**RPN2, Dolichyl-diphosphooligosaccharide--protein glycosyltransferase subunit 2 in Bos taurus**

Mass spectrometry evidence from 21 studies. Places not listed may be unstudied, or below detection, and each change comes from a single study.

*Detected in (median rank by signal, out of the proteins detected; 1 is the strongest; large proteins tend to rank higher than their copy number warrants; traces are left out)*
  cumulus cells — no. 110 of 2100 (1 study)
  granulosa cells — no. 160 of 4100 (1 study)
  anterior pituitary — no. 220 of 3800 (1 study)
  embryo — no. 210 of 1700 (1 study)
  myoblasts — no. 350 of 4800 (1 study)
  testis — no. 370 of 4400 (1 study)
  8-12 cell embryo — no. 220 of 1600 (1 study)
  blastocyst — no. 280 of 2200 (2 studies, 270 to 290)
  kidney — no. 500 of 5200 (1 study)
  4-6 cell embryo — no. 290 of 1600 (1 study)
  corpus luteum — no. 330 of 1700 (1 study)
  MDBK cells — no. 450 of 3100 (1 study)
  MDBK cells (Bos taurus with Caprine alphaherpesvirus 1) — no. 450 of 3100 (1 study)
  endometrial epithelial cells — no. 350 of 1700 (1 study)
  milk somatic cells — no. 380 of 1500 (1 study)
  rumen epithelium — no. 690 of 3000 (1 study)
  arcuate nucleus — no. 910 of 4300 (1 study)
  submandibular gland — no. 1800 of 3100 (1 study)

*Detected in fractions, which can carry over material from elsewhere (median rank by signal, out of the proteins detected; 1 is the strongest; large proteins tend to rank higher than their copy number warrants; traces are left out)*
  liver, membranes — no. 260 of 1000 (1 study)
  heart, mitochondria — no. 820 of 3500 (1 study)
  rod outer segments, membranes — no. 870 of 2900 (1 study)

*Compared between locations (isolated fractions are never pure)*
  outer cortex region 1 vs outer cortex region 2 — insoluble fraction of lens cortex fiber cells from bovine lenses — 8.6x higher (n=4)
  ovarian cortex vs ovarian medulla — Bos taurus decellularized extracellular matrix — 1.6x higher (n=10)